Dopey1 Protein dopey-1, Mus musculus

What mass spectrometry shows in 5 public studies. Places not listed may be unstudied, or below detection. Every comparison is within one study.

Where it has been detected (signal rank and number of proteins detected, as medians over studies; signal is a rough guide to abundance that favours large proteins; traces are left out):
* NSC-34 cells [rank 3300 of 6300 (1 study)]
* brain [rank 3400 of 6000 (3 studies, 2000 to 3900)]
* cortical astrocytes [rank 3600 of 6500 (1 study)]
* N9 microglia [rank 3800 of 6300 (1 study)]

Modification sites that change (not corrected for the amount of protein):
* S1140 phosphorylation (A0A087WQ48): quiescent primary lung fibroblasts from mice, grown to confluence in culture; 32 °C vs 37 °C, both in 350 mOsm/l medium: 1.6-fold higher (n=2)